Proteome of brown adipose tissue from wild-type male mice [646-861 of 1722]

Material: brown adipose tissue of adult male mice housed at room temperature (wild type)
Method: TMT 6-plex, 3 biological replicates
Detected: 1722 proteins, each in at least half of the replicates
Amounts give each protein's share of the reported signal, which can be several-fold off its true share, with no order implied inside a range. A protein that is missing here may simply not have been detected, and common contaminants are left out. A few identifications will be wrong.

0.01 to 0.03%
Acsf3 (Malonate--CoA ligase ACSF3, mitochondrial)
Actr3 (Actin-related protein 3)
Adck1 (AarF domain-containing protein kinase 1)
Adipoq (Adiponectin)
Adsl (Adenylosuccinate lyase)
Aifm2 (Ferroptosis suppressor protein 1)
Akap12 (A-kinase anchor protein 12)
Akr1b8 (Aldose reductase-related protein 2)
Aldh7a1 (Alpha-aminoadipic semialdehyde dehydrogenase)
Anxa4 (Annexin A4)
Ap1g1 (AP-1 complex subunit gamma-1)
Arf4 (ADP-ribosylation factor 4)
Arpc3 (Actin-related protein 2/3 complex subunit 3)
Asah1 (Acid ceramidase)
Aspn (Asporin)
Atp5f1e (ATP synthase F(1) complex subunit epsilon, mitochondrial)
Atp5mk (ATP synthase F(0) complex subunit k, mitochondrial)
Atp5pf (ATP synthase peripheral stalk subunit F6, mitochondrial)
Bckdhb (2-oxoisovalerate dehydrogenase subunit beta, mitochondrial)
Blvrb (Flavin reductase (NADPH))
Bpgm (Bisphosphoglycerate mutase)
Bpnt1 (3'(2'),5'-bisphosphate nucleotidase 1)
Bzw2 (eIF5-mimic protein 1)
C5 (Complement C5)
Cab39 (Calcium-binding protein 39)
Cap1 (Adenylyl cyclase-associated protein 1)
Caprin1 (Caprin-1)
Capza2 (F-actin-capping protein subunit alpha-2)
Cd47 (Leukocyte surface antigen CD47)
Cdc37 (Hsp90 co-chaperone Cdc37)
Cdh13 (Cadherin-13)
Cenpv (Centromere protein V)
Cfb (Complement factor B)
Cfh (Complement factor H)
Chchd6 (MICOS complex subunit Mic25)
Ckmt2 (Creatine kinase S-type, mitochondrial)
Clpp (ATP-dependent Clp protease proteolytic subunit, mitochondrial)
Clu (Clusterin)
Cmbl (Carboxymethylenebutenolidase homolog)
Cmpk1 (UMP-CMP kinase)
Coa3 (Cytochrome c oxidase assembly factor 3 homolog, mitochondrial)
Comt (Catechol O-methyltransferase)
Copa (Coatomer subunit alpha)
Copb2 (Coatomer subunit beta')
Cops5 (COP9 signalosome complex subunit 5)
Coq3 (Ubiquinone biosynthesis O-methyltransferase, mitochondrial)
Coq7 (NADPH-dependent 3-demethoxyubiquinone 3-hydroxylase, mitochondrial)
Cryab (Alpha-crystallin B chain)
Cryz (Quinone oxidoreductase)
Cspg4 (Chondroitin sulfate proteoglycan 4)
Ctnna1 (Catenin alpha-1)
Cyb5b (Cytochrome b5 type B)
Cyp2e1 (Cytochrome P450 2E1)
Dag1 (Dystroglycan 1)
Dars1 (Aspartate--tRNA ligase, cytoplasmic)
Ddx1 (ATP-dependent RNA helicase DDX1)
Dnpep (Aspartyl aminopeptidase)
Dstn (Destrin)
Eef1b (Elongation factor 1-beta)
Eef1d (Elongation factor 1-delta)
Eif3i (Eukaryotic translation initiation factor 3 subunit I)
Ephx1 (Epoxide hydrolase 1)
Erap1 (Endoplasmic reticulum aminopeptidase 1)
F2 (Prothrombin)
Fahd2a (Oxaloacetate tautomerase Fahd2a, mitochondrial)
Fbn1 (Fibrillin-1)
Ferry3 (FERRY endosomal RAB5 effector complex subunit 3)
Fgg (Fibrinogen gamma chain)
Fkbp1a (Peptidyl-prolyl cis-trans isomerase FKBP1A)
Fscn1 (Fascin)
Fundc2 (FUN14 domain-containing protein 2)
Galm (Galactose mutarotase)
Gdi1 (Rab GDP dissociation inhibitor alpha)
Glrx3 (Glutaredoxin-3)
Glrx5 (Glutaredoxin-related protein 5, mitochondrial)
Gmfb (Glia maturation factor beta)
Gpx3 (Glutathione peroxidase 3)
Gstm2/Gstm7 (Glutathione S-transferase Mu 2)
Gstm5 (Glutathione S-transferase Mu 5)
Gyg1 (Glycogenin-1)
H1-5 (Histone H1.5)
Hdgf (Hepatoma-derived growth factor)
Hmgcl (Hydroxymethylglutaryl-CoA lyase, mitochondrial)
Hnrnpa0 (Heterogeneous nuclear ribonucleoprotein A0)
Hnrnpa1 (Heterogeneous nuclear ribonucleoprotein A1)
Hnrnpd (Heterogeneous nuclear ribonucleoprotein D0)
Hnrnpl (Heterogeneous nuclear ribonucleoprotein L)
Hnrnpm (Heterogeneous nuclear ribonucleoprotein M)
Hprt1 (Hypoxanthine-guanine phosphoribosyltransferase)
Hspa1a/Hspa1b (Heat shock 70 kDa protein 1A)
Hsph1 (Heat shock protein 105 kDa)
Ighg1 (Ig gamma-1 chain C region secreted form)
Impa1 (Inositol monophosphatase 1)
Ipo5 (Importin-5)
Ipo7 (Importin-7)
Lama2 (Laminin subunit alpha-2)
Lamp1 (Lysosome-associated membrane glycoprotein 1)
Lmnb2 (Lamin-B2)
Mcam (Cell surface glycoprotein MUC18)
Mcur1 (Mitochondrial calcium uniporter regulator 1)
Mfn2 (Mitofusin-2)
Micos10 (MICOS complex subunit Mic10)
Mlec (Malectin)
Mlycd (Malonyl-CoA decarboxylase, mitochondrial)
Mrps23 (Small ribosomal subunit protein mS23)
Mrps27 (Small ribosomal subunit protein mS27)
Mrps7 (Small ribosomal subunit protein uS7m)
Msra (Mitochondrial peptide methionine sulfoxide reductase)
mt-Nd2 (NADH-ubiquinone oxidoreductase chain 2)
Mtnd4 (NADH-ubiquinone oxidoreductase chain 4)
Mup2/Mup18/Mup1/… (Major urinary protein 2)
Myoz1 (Myozenin-1)
Naca (Nascent polypeptide-associated complex subunit alpha, muscle-specific form)
Nap1l4 (Nucleosome assembly protein 1-like 4)
Napa (Alpha-soluble NSF attachment protein)
Ndufaf2 (NADH dehydrogenase [ubiquinone] 1 alpha subcomplex assembly factor 2)
Npc2 (NPC intracellular cholesterol transporter 2)
Ostf1 (Osteoclast-stimulating factor 1)
Pacs1 (Phosphofurin acidic cluster sorting protein 1)
Paics (Bifunctional phosphoribosylaminoimidazole carboxylase/phosphoribosylaminoimidazole succinocarboxamide synthetase)
Pdk1 ([Pyruvate dehydrogenase (acetyl-transferring)] kinase isozyme 1, mitochondrial)
Pdlim5 (PDZ and LIM domain protein 5)
Pecam1 (Platelet endothelial cell adhesion molecule)
Pgrmc1 (Membrane-associated progesterone receptor component 1)
Phospho1 (Phosphoethanolamine/phosphocholine phosphatase)
Picalm (Phosphatidylinositol-binding clathrin assembly protein)
Pitrm1 (Presequence protease, mitochondrial)
Plec (Plectin)
Plpbp (Pyridoxal phosphate homeostasis protein)
Pls3 (Plastin-3)
Ppid (Peptidyl-prolyl cis-trans isomerase D)
Ppp2r5a (Serine/threonine-protein phosphatase 2A 56 kDa regulatory subunit alpha isoform)
Prkar2a (cAMP-dependent protein kinase type II-alpha regulatory subunit)
Psma2 (Proteasome subunit alpha type-2)
Psma4 (Proteasome subunit alpha type-4)
Psma5 (Proteasome subunit alpha type-5)
Psmb3 (Proteasome subunit beta type-3)
Psmb4 (Proteasome subunit beta type-4)
Psmc1 (26S proteasome regulatory subunit 4)
Psmc3 (26S proteasome regulatory subunit 6A)
Psmc5 (26S proteasome regulatory subunit 8)
Psmd11 (26S proteasome non-ATPase regulatory subunit 11)
Psmd2 (26S proteasome non-ATPase regulatory subunit 2)
Psmd3 (26S proteasome non-ATPase regulatory subunit 3)
Psme1 (Proteasome activator complex subunit 1)
Ptges3 (Prostaglandin E synthase 3)
Ptpa (Serine/threonine-protein phosphatase 2A activator)
Rab10 (Ras-related protein Rab-10)
Rab2a/Rab2b (Ras-related protein Rab-2A)
Rab35 (Ras-related protein Rab-35)
Rbx1 (E3 ubiquitin-protein ligase RBX1)
Rnh1 (Ribonuclease inhibitor)
Rpl12 (Large ribosomal subunit protein uL11)
Rpl17 (Large ribosomal subunit protein uL22)
Rpl18a (Large ribosomal subunit protein eL20)
Rpl23 (Large ribosomal subunit protein uL14)
Rpl23a (Large ribosomal subunit protein uL23)
Rpl27 (Large ribosomal subunit protein eL27)
Rpl34 (Large ribosomal subunit protein eL34)
Rpl7a (Large ribosomal subunit protein eL8)
Rplp2 (Large ribosomal subunit protein P2)
Rps10 (Small ribosomal subunit protein eS10)
Rps14 (Small ribosomal subunit protein uS11)
Rps16 (Small ribosomal subunit protein uS9)
Rps23 (Small ribosomal subunit protein uS12)
Rps24 (Small ribosomal subunit protein eS24)
Rps6 (Small ribosomal subunit protein eS6)
Rras2 (Ras-related protein R-Ras2)
Rrbp1 (Ribosome-binding protein 1)
S100a11 (Protein S100-A11)
S100a6 (Protein S100-A6)
Sar1b (Small COPII coat GTPase SAR1B)
Sdhaf2 (Succinate dehydrogenase assembly factor 2, mitochondrial)
Sdhc (Succinate dehydrogenase cytochrome b560 subunit, mitochondrial)
Septin2 (Septin-2)
Septin7 (Septin-7)
Septin9 (Septin-9)
Serpina1e (Alpha-1-antitrypsin 1-5)
Sfpq (Splicing factor, proline- and glutamine-rich)
Sfxn5 (Sideroflexin-5)
Skp1 (S-phase kinase-associated protein 1)
Slc25a19 (Mitochondrial thiamine pyrophosphate carrier)
Slc25a51 (Mitochondrial nicotinamide adenine dinucleotide transporter SLC25A51)
Slc27a2 (Long-chain fatty acid transport protein 2)
Smyd1 (Histone-lysine N-methyltransferase Smyd1)
Snrpa/Snrpb2 (U1 small nuclear ribonucleoprotein A)
Snx6 (Sorting nexin-6)
Sorbs1 (Sorbin and SH3 domain-containing protein 1)
Ssb (Lupus La protein homolog)
Stip1 (Stress-induced-phosphoprotein 1)
Stx12 (Syntaxin-12)
Suox (Sulfite oxidase, mitochondrial)
Taco1 (Translational activator of cytochrome c oxidase 1)
Tardbp (TAR DNA-binding protein 43)
Tbc1d9b/Tbc1d9 (TBC1 domain family member 9B)
Tbca (Tubulin-specific chaperone A)
Tmed2 (Transmembrane emp24 domain-containing protein 2)
Tmed4 (Transmembrane emp24 domain-containing protein 4)
Tmem143 (Transmembrane protein 143)
Tmem65 (Transmembrane protein 65)
Tomm70 (Mitochondrial import receptor subunit TOM70)
Tpm3 (Tropomyosin alpha-3 chain)
Tppp3 (Tubulin polymerization-promoting protein family member 3)
Trarg1 (Trafficking regulator of GLUT4 1)
Tuba8 (Tubulin alpha-8 chain)
Tubb5 (Tubulin beta-5 chain)
Txnrd1 (Thioredoxin reductase 1, cytoplasmic)
Ube2m (NEDD8-conjugating enzyme Ubc12)
Uqcrh (Cytochrome b-c1 complex subunit 6, mitochondrial)
Usp24 (Ubiquitin carboxyl-terminal hydrolase 24)
Vapa (Vesicle-associated membrane protein-associated protein A)
Vars1 (Valine--tRNA ligase)
Vps26a (Vacuolar protein sorting-associated protein 26A)
Wdr1 (WD repeat-containing protein 1)
Xpo1 (Exportin-1)
Zmpste24 (CAAX prenyl protease 1 homolog)